**PF3D7_1439700, Leucine carboxyl methyltransferase 1 in Plasmodium falciparum**

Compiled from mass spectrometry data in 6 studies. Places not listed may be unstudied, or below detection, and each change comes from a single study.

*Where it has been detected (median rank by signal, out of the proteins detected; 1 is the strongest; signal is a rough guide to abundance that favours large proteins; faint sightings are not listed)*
stage V gametocytes: #300 of 2300 (1 study)
asexual blood stage (Plasmodium falciparum with Homo sapiens): #1100 of 5900 (1 study)
cultured cells: #1200 of 3800 (2 studies, 980 to 1400)
cultured cells (Plasmodium falciparum with Homo sapiens): #1100 of 2600 (1 study)

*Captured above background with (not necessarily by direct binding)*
streptavidin pull-downs from schizont-stage Plasmodium falciparum NF54 parasites cultured in human erythrocytes; PfSAMS-GFP-BirA pull-down vs wild-type NF54 control pull-down: 5.2× (n=3)